Title: mpa, Proteasome-associated ATPase, Mycobacterium tuberculosis [P9WQN5]

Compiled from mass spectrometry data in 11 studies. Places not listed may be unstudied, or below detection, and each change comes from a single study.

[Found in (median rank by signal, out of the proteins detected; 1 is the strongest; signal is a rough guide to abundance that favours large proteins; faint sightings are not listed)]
- cultured cells; #520 of 2000 (11 studies, middle half 360 to 700)

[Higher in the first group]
- zinc-limited vs zinc-replete medium [Mycobacterium tuberculosis H37Rv cultures in Sauton's medium]: 2.1-fold (n=3)

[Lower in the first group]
- acid stress pH 4.5 vs pH 6.5 [cell lysate of Mycobacterium tuberculosis clinical isolate S169 cultures]: 1.8-fold (n=3)